UQCC6, Ubiquinol-cytochrome c reductase complex assembly factor 6 in Homo sapiens [Q69YU5]

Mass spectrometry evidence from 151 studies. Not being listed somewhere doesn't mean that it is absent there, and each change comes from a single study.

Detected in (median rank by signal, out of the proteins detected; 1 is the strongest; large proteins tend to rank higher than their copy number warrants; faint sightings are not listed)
- VL-17A cells [#1700 of 6100 (1 study)]
- iPSC-derived dopaminergic neurons [#2200 of 8800 (1 study)]
- neurons [#2100 of 5800 (1 study)]
- left ventricle [#2200 of 5000 (5 studies, 1400 to 2700)]
- interventricular septum [#2300 of 5400 (1 study)]
- HEK293 Flp-In cells [#2900 of 8400 (1 study)]
- soleus muscle [#2400 of 5800 (1 study)]
- MD55A3 cells [#2800 of 7700 (1 study)]
- double-positive cells [#2500 of 5800 (1 study)]
- Merkel cell carcinoma xenograft tumor (Homo sapiens with Mus musculus) [#3500 of 11000 (1 study)]
- A549 cells (Homo sapiens with Influenza A virus) [#3200 of 8800 (2 studies, 1400 to 5000)]
- skeletal muscle fibers [#1700 of 2400 (1 study)]
- heart left ventricle [#2600 of 5500 (1 study)]
- prostate cancer cells [#3400 of 9600 (1 study)]
- Jurkat cells [#3100 of 8000 (4 studies, 2400 to 5100)]
- OPM-2 cells [#3200 of 8100 (1 study)]
- MCF-7 cells [#3100 of 7300 (8 studies, middle half 2100 to 3600)]
- SK-N-BE(2)-C cells [#2500 of 4700 (1 study)]
- left atrium [#2700 of 5300 (1 study)]
- Panc-1 cells [#2900 of 5900 (3 studies, 2600 to 4300)]
- right atrium [#2700 of 5200 (2 studies, 2600 to 2800)]
- HEK293T cells [#3100 of 6700 (12 studies, middle half 2900 to 3600)]
- U937 cells [#2500 of 4400 (1 study)]
- neural progenitor cells [#3000 of 5700 (1 study)]
- HEK293 cells [#3400 of 7200 (11 studies, middle half 2800 to 4100)]
- mobilized peripheral blood CD34+ cells [#3700 of 8300 (1 study)]
- IMR-90 cells [#3800 of 8500 (1 study)]
- heart [#2700 of 4400 (1 study)]
- iPSC-derived cardiomyocytes [#3800 of 8500 (2 studies, 2100 to 5500)]
- MCF7 and T47D cells [#3600 of 7400 (1 study)]
- SW1990 cells [#3600 of 7000 (1 study)]
- PC-3 cells [#3900 of 8300 (2 studies, 1900 to 6000)]
- LP-1 cells [#3900 of 8100 (1 study)]
- HEL cells [#3300 of 5500 (1 study)]
- induced neurons [#3900 of 7600 (1 study)]
- Kasumi-1 cells [#3000 of 4500 (1 study)]
- SK-N-BE(2) cells [#3900 of 7600 (1 study)]
- LNCaP cells [#4000 of 7700 (2 studies, 3500 to 4500)]
- EBC-1 cells [#3900 of 7100 (1 study)]
- K562 cells [#3800 of 6900 (8 studies, middle half 3100 to 4100)]
- MEG-01 cells [#4000 of 7400 (1 study)]
- H460 cells [#3800 of 6500 (1 study)]
- bone marrow plasma cells [#3700 of 5900 (1 study)]
- NB4 cells [#3700 of 6000 (1 study)]
- THP-1 macrophages [#3800 of 6300 (2 studies, 2800 to 4800)]
- leukemic stem/progenitor cells [#4200 of 7800 (1 study)]
- embryonic stem cells [#4400 of 8400 (2 studies, 2600 to 6300)]
- induced pluripotent stem cells [#4300 of 7800 (3 studies, 3600 to 4800)]
- MCF10A cells [#4400 of 8400 (2 studies, 3900 to 5000)]
- KCNR cells [#4600 of 8700 (1 study)]
- MAST109 cells [#4600 of 8700 (1 study)]
- iPSC-derived retinal pigment epithelium [#4300 of 7600 (1 study)]
- A549 cells [#4600 of 8600 (4 studies, 2500 to 5300)]
- DLD-1 cells [#4800 of 9300 (2 studies, 4100 to 5500)]
- HCT116 cells [#4700 of 8700 (5 studies, 3100 to 6300)]
- HPAC cells [#3900 of 6100 (1 study)]
- MM.1S cells [#4200 of 6800 (3 studies, 3800 to 5700)]
- HepG2 cells [#4400 of 7700 (5 studies, 2900 to 5500)]
- MEL202 R625G-DEG cells [#4500 of 7900 (1 study)]
- HT-29 cells [#5000 of 9400 (2 studies, 4600 to 5300)]
- Panc 10.05 cells [#3800 of 5500 (1 study)]
- Flp-In 293 cells [#4500 of 7700 (1 study)]
- AsPC-1 cells [#4300 of 6700 (1 study)]
- RS4;11 cells [#4000 of 5800 (1 study)]
- 22Rv1 cells [#4400 of 7000 (2 studies, 3700 to 5100)]
- HL-60 cells [#4100 of 5900 (1 study)]
- SH-SY5Y cells [#5100 of 9000 (6 studies, 2900 to 6100)]
- SW1463 cells [#5000 of 8600 (1 study)]
- LM2 cells [#4600 of 7400 (1 study)]
- Mast97 cells [#5100 of 8700 (1 study)]
- iPSC-derived macrophages [#5300 of 9100 (1 study)]
- MDA-MB-231 cells [#5400 of 9500 (2 studies, 5100 to 5700)]
- WM239A cells [#4800 of 7200 (1 study)]
- HAP1 cells [#4900 of 7400 (2 studies, 4800 to 5000)]
- THP-1 macrophages (Homo sapiens with Vaccinia virus) [#4900 of 7200 (1 study)]
- ovarian tumor [#5400 of 8900 (1 study)]
- prefrontal cortex [#5400 of 8500 (1 study)]
- MIA PaCa-2 cells [#5500 of 8600 (1 study)]
- MV4-11 cells [#5400 of 8400 (2 studies, 4900 to 5900)]
- HFFF-TERT fibroblasts (Homo sapiens with Vaccinia virus) [#5000 of 7200 (1 study)]
- SNU-C5 cells [#5400 of 8000 (1 study)]
- SNU-C5 cells (Homo sapiens with Escherichia coli) [#5800 of 9100 (1 study)]
- LS180 cells [#6400 of 11000 (1 study)]
- head and neck squamous cell carcinoma tumor [#5900 of 9200 (1 study)]
- SW480 cells [#5700 of 8500 (3 studies, 5500 to 6000)]
- colorectal tumor [#6500 of 10000 (1 study)]
- U2OS cells [#6300 of 9300 (2 studies, 6000 to 6500)]
- Huh7 cells [#6700 of 9800 (3 studies, 3200 to 7200)]

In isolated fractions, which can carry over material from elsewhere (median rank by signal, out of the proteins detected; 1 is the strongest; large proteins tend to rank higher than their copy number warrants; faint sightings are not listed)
- K562 cells, mitochondria insoluble fraction [#490 of 2700 (1 study)]
- HEK293 cells, mitochondria [#720 of 3400 (3 studies, 310 to 840)]
- HEK293T cells, mitochondria [#690 of 2800 (1 study)]

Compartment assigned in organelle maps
- mitochondrion [Flp-In 293 cells, HEK293 cells]
- mitochondrial inner membrane, mitochondrial intermembrane space [HEK293 cells]

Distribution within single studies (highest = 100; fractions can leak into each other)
- LCC2 cells 100, MCF7 cells 96, SK-BR-3 cells 73, HCC1954 cells 69, down to HCC1187 cells 43
- T47D cells 100, MCF7 cells 97, MDA-MB-157 cells 70, HCC1419 cells 63, down to HCC38 cells 42
- Jurkat cells 100, HEK293T cells 75, SK-N-AS cells 26, CAL-33 cells 23
- PANC-1 cells 100, SW1990 cells 57, HPAC cells 42, Panc 10.05 cells 38, down to MIA PaCa-2 cells 13

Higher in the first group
- human 22Rv1 prostate cancer cells vs human RWPE-1 benign prostate epithelial cells; 22Rv1 prostate cancer cells vs benign RWPE-1 cells, both in MEM: 2.1x (n=3)
- human A549 cells; NS1 G184R vs NS1 G184 virus (S103/I106 background): 1.8x (n=6)
- human A673 Ewing sarcoma cells with doxycycline-inducible EWSR1-FLI1 shRNA; doxycycline-induced EWSR1-FLI1 knockdown vs untreated: 3.2x (n=3)
- primary B cells isolated from human peripheral blood and cultured; EBV infection (2 days) vs uninfected: 2.1x (n=3)
- primary B cells isolated from human peripheral blood and cultured; EBV infection (4 days) vs uninfected: 3.4x (n=3)
- primary B cells isolated from human peripheral blood and cultured; EBV infection (7 days) vs uninfected: 3.8x (n=3)
- primary B cells isolated from human peripheral blood and cultured; EBV infection (14 days) vs uninfected: 3.4x (n=3)
- primary B cells isolated from human peripheral blood and cultured; EBV infection (28 days) vs uninfected: 2.8x (n=3)
- 10-week cortical organoids differentiated from human induced pluripotent stem cells vs human induced pluripotent stem cells (UCLiOO017-A-1 line); cortical organoids (IDMA medium) vs undifferentiated iPSCs: 1.5x (n=3)
- mitochondria isolated from human HEK293 cells; YME1L siRNA vs control siRNA, in wild type: 1.9x (n=3)
- mitochondria isolated from human HEK293 cells; YME1L siRNA vs control siRNA, in Tim8b knockout: 2.4x (n=3)
- CD34-positive hematopoietic stem cells from mobilized peripheral blood of healthy donors, expanded in vitro; 14 days on 2D polystyrene vs day 0: 1.7x (n=4)
- CD34-positive hematopoietic stem cells from mobilized peripheral blood of healthy donors, expanded in vitro; 14 days on 3D PDMS scaffolds vs day 0: 1.5x (n=4)
- H9 human embryonic stem cells differentiating into induced neurons by NGN2 induction; day 8 vs day 0 of neuronal differentiation: 1.7x (n=2)
- H9 human embryonic stem cells differentiating into induced neurons by NGN2 induction; day 10 vs day 0 of neuronal differentiation: 2x (n=2)
- H9 human embryonic stem cells differentiating into induced neurons by NGN2 induction; day 12 vs day 0 of neuronal differentiation: 2x (n=2)
- human Ff-I01 iPSCs differentiated into hepatocyte-like cells in 2D culture; day 7 of differentiation vs day 0 iPSCs: 1.5x (n=3)
- human K029A melanoma cells; chronic BRAF-inhibitor resistant vs parental, both DMSO-treated: 1.3x (n=3)
- immortalized human KM155C25 skeletal muscle satellite cells; differentiation day 3 (72 h) vs proliferating myoblasts (day -1): 1.4x (n=3)
- immortalized human KM155C25 skeletal muscle satellite cells; differentiation day 4 (96 h) vs proliferating myoblasts (day -1): 1.5x (n=3)
- human LNCaP prostate cancer cells vs human RWPE-1 benign prostate epithelial cells; LNCaP prostate cancer cells vs benign RWPE-1 cells, both in MEM: 2.4x (n=3)
- human PANC-1 pancreatic cancer cells; RMC-7977 (168 h) vs DMSO: 1.7x (n=3)
- in vitro differentiated human SGBS adipocytes; 10 µM TBBPS vs DMSO (4 days): 2x (n=4)
- in vitro differentiated human SGBS adipocytes; rosiglitazone vs DMSO (8 days): 1.7x (n=3)
- in vitro differentiated human SGBS adipocytes; 10 µM TBBPS vs DMSO (8 days): 3x (n=4)
- vastus lateralis skeletal muscle of adult men; long-term endurance training vs untrained, in men: 1.4x (n=9)

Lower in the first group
- human A549-ACE2 cells; SARS-CoV-2 infection (24 h) vs mock: 1.9x (n=4)
- human HEK293 cells grown on galactose medium; HA-tagged Orf9b expression vs mock, in wild-type cells: quantified only in WT mock (n=4)
- human HEK cells with inducible His-tagged SPG7; doxycycline-induced SPG7 E409Q vs uninduced (DMSO): 2x (n=5)
- mitoplasts from human HEK293 cells; ATPAF1, ATPAF2 and FMC1 triple knockout vs wild type: 1.5x (n=2)
- human HEK293T cells; chronic heat stress 39 °C for 4 days vs 37 °C, Hsp90α knockout: 1.8x (n=3)
- human HEK293T cells; miR-34a vs negative control siRNA: 1.6x (n=5)
- human HEK293T cells; abasic-modified miR-34a vs negative control siRNA: 1.6x (n=5)
- human HEK293T cells; MG132 vs DMSO in complete medium: 2.9x (n=4)
- human HEK293T cells; 0.2 mM CoCl2 (24 h) vs untreated: 1.8x (n=3)
- H9 human embryonic stem cells differentiating into induced neurons by NGN2 induction; day 1 vs day 0 of neuronal differentiation: 1.3x (n=2)
- human iPSC-derived macrophages (KOLF2 line) differentiated in culture; LPS (24 h) vs unstimulated: 1.6x (n=3)
- human LNCaP cells; compound T (48 h) vs DMSO: 2.4x (n=3)
- human RWPE-1 benign prostate epithelial cells; KSFM vs MEM culture medium in RWPE-1 cells: 1.8x (n=3)

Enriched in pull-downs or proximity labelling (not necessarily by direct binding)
- neutravidin pull-downs of clicked probe-labeled proteins from human epithelial cancer cells; x-alk-IAA probe with UV vs without UV: 12x (n=4)
- anti-FLAG pull-downs from human HEK293T cells; NDUFAB1-FLAG pull-down vs wild-type control pull-down: 2x (n=3)

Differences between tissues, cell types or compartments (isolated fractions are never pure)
- Homo sapiens CD4+ T cells; membrane/organelle fraction vs cytosol, resting cells: 3.4x higher (n=3)
- Homo sapiens; hSYN1::dTomato+ neurons vs SOX2::EGFP+ progenitors at day 40: 1.5x higher (n=3)
- Homo sapiens; hSYN1::dTomato+ neurons vs SOX2::EGFP+ progenitors at day 60: 1.9x higher (n=3)
- Homo sapiens; hSYN1::dTomato+ neurons vs SOX2::EGFP+ progenitors at day 90: 2.1x higher (n=3)
- Homo sapiens; hSYN1::dTomato+ neurons vs SOX2::EGFP+ progenitors at day 120: 1.5x higher (n=3)